== Pseudomonas aeruginosa fabG 3-oxoacyl-[acyl-carrier-protein] reductase FabG [O54438] ==

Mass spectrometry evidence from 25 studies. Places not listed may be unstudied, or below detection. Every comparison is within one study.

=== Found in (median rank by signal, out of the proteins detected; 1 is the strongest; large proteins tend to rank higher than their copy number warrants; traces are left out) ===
- cultured cells (Pseudomonas aeruginosa with Pseudomonas phage WCHPA-P1) — no. 27 of 3400 (1 study)
- intracellular in epithelial cells (Pseudomonas aeruginosa with Homo sapiens) — no. 140 of 4200 (1 study)
- cultured cells (Pseudomonas aeruginosa with Pseudomonas phage phiKZ) — no. 120 of 3000 (2 studies)
- cultured cells — no. 160 of 2300 (19 studies, middle half 78 to 200)
- cultured cells (Pseudomonas aeruginosa with Achromobacter xylosoxidans) — no. 180 of 840 (1 study)
- pellicle biofilm — no. 470 of 1800 (1 study)

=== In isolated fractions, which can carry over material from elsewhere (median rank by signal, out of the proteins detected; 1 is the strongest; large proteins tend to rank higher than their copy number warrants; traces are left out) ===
- cultured cells, soluble fraction — no. 76 of 2200 (1 study)
- cultured cells, membranes — no. 150 of 3600 (1 study)
- cultured cells, extracellular vesicles — no. 150 of 1800 (1 study)
- cultured cells, polyphosphate granule-enriched pellet — no. 190 of 720 (1 study)
- cultured cells, cell surface — no. 230 of 930 (1 study)

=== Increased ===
- nutrient-replete growth vs 48 h nitrogen starvation — Pseudomonas aeruginosa UCBPP-PA14 cells in MOPS minimal medium — 2.8x (n=4)

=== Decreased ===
- hydrogen peroxide (2 h) vs untreated 2 h control — Pseudomonas aeruginosa clinical isolate LESB58 grown in cation-adjusted Mueller-Hinton broth — 1.5x (n=4)
- carbenicillin (4 h) vs untreated 4 h control — Pseudomonas aeruginosa clinical isolate LESB58 grown in cation-adjusted Mueller-Hinton broth — 2x (n=4)